**Atlastin GTPase 3 (ATL3) in Sus scrofa**

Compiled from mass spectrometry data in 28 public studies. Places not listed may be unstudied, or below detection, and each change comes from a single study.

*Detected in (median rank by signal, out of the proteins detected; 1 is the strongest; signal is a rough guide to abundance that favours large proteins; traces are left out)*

- artery [no. 360 of 2100 (1 study)]
- anterior pituitary cells [no. 660 of 6400 (1 study)]
- pancreatic ductal organoids [no. 870 of 8300 (1 study)]
- granulosa cells [no. 610 of 3700 (2 studies, 320 to 900)]
- lung [no. 800 of 6100 (1 study)]
- endometrium [no. 730 of 5100 (1 study)]
- cecum [no. 640 of 3500 (1 study)]
- proximal colon [no. 690 of 3500 (1 study)]
- lung lower lobe [no. 710 of 3200 (1 study)]
- pituitary gland [no. 1000 of 6400 (1 study)]
- caudate nucleus [no. 910 of 5100 (1 study)]
- IPEC-J2 cells [no. 580 of 2000 (1 study)]
- IPEC-J2 cells (Sus scrofa with Salmonella enterica) [no. 600 of 2100 (1 study)]
- bladder urothelium [no. 290 of 490 (1 study)]
- ileum [no. 770 of 3300 (1 study)]
- lung upper lobe [no. 760 of 2900 (1 study)]
- lung [no. 970 of 4600 (1 study)]
- kidney [no. 900 of 3300 (1 study)]
- peripheral blood mononuclear cells [no. 920 of 2800 (1 study)]
- duodenum [no. 1000 of 3500 (1 study)]
- stomach pylorus [no. 990 of 3000 (1 study)]
- distal colon [no. 1000 of 3200 (1 study)]
- oocytes [no. 780 of 1700 (1 study)]
- pancreas [no. 1500 of 6500 (2 studies, 1300 to 1800)]
- airway leukocytes [no. 960 of 2400 (1 study)]
- breast [no. 920 of 2200 (1 study)]
- liver [no. 1500 of 3700 (2 studies, 870 to 2100)]
- stomach fundus [no. 1200 of 2400 (1 study)]
- vocal fold [no. 970 of 1600 (1 study)]
- small intestine submucosa [no. 880 of 1300 (1 study)]
- glomerulus [no. 910 of 1400 (1 study)]
- sperm [no. 1100 of 1700 (1 study)]
- jejunum [no. 1700 of 3500 (1 study)]
- right atrium [no. 2200 of 5200 (1 study)]
- left atrium [no. 2300 of 5200 (1 study)]
- right ventricle [no. 2400 of 5000 (1 study)]
- left ventricle [no. 2600 of 5000 (1 study)]
- longissimus dorsi muscle [no. 3300 of 5100 (1 study)]

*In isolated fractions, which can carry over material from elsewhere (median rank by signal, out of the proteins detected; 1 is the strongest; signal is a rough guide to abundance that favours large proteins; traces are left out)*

- liver, microsomes [no. 280 of 1600 (1 study)]
- artery, decellularized extracellular matrix [no. 400 of 2400 (1 study)]